== SARS-CoV-2 infection versus mock infection in human A549-hACE2 lung epithelial cells ==

A549 lung adenocarcinoma cells expressing ACE2 were infected with SARS-CoV-2 or mock-infected, both in the presence of DMSO vehicle. The comparison shows how infection alone alters the host cell proteome and which viral proteins accumulate.

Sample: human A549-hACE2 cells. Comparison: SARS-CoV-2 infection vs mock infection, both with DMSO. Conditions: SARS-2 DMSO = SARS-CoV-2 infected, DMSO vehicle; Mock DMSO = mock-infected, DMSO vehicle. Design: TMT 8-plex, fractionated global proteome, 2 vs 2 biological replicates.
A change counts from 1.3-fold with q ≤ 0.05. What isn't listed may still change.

Of 6709 proteins tested, 9 were higher and 10 lower in “SARS-2 DMSO” than in “Mock DMSO”.

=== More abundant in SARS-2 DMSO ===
ORF3a protein (ORF3a) from Severe acute respiratory syndrome coronavirus 2 [4.5-fold, 2/2 agree, q=6e-07]
Spike glycoprotein (S) from Severe acute respiratory syndrome coronavirus 2 [4.1-fold, 2/2 agree, q=6e-07]
ORF9b protein (9b) from Severe acute respiratory syndrome coronavirus 2 [3.8-fold, 2/2 agree, q=6e-07]
DNA-directed RNA polymerase III subunit RPC8 (POLR3H) from Homo sapiens [1.7-fold, 2/2 agree, q=0.002]
Transmembrane protein 132A (TMEM132A) from Homo sapiens [1.5-fold, 2/2 agree, q=0.006]
Dual specificity protein phosphatase 4 (DUSP4) from Homo sapiens [1.4-fold, 2/2 agree, q=0.006]
Ephrin type-A receptor 2 (EPHA2) from Homo sapiens [1.4-fold, 2/2 agree, q=0.007]
Dual specificity protein phosphatase 1 (DUSP1) from Homo sapiens [1.3-fold, 2/2 agree, q=0.01]
Cytoskeleton-associated protein 2 (CKAP2) from Homo sapiens [1.3-fold, 2/2 agree, q=0.04]

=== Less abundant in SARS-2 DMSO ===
Protein dpy-30 homolog (DPY30) [1.8-fold, 2/2 agree, q=0.04]
ATP synthase peripheral stalk subunit F6, mitochondrial (ATP5PF) [1.6-fold, 2/2 agree, q=0.0009]
Bax inhibitor 1 (TMBIM6) [1.5-fold, 2/2 agree, q=0.002]
Cytochrome c oxidase copper chaperone (COX17) [1.5-fold, 2/2 agree, q=0.04]
Programmed cell death protein 4 (PDCD4) [1.5-fold, 2/2 agree, q=0.003]
Sodium/potassium-transporting ATPase subunit gamma (FXYD2) [1.4-fold, 2/2 agree, q=0.003]
Ephrin-A1 (EFNA1) [1.4-fold, 2/2 agree, q=0.003]
Mitochondrial import inner membrane translocase subunit Tim9 (TIMM9) [1.3-fold, 2/2 agree, q=0.03]
Acyl-CoA-binding protein (DBI) [1.3-fold, 2/2 agree, q=0.01]
S-adenosylmethionine decarboxylase proenzyme (AMD1) [1.3-fold, 2/2 agree, q=0.02]

The viral proteins ORF3a, spike and ORF9b lead the increases. Because isobaric-tag quantification compresses ratios, their folds understate the difference, since uninfected cells should contain none. Among host proteins, the MAPK phosphatases DUSP1 and DUSP4 rise, while several small mitochondrial proteins such as ATP5PF, COX17 and TIMM9 fall modestly.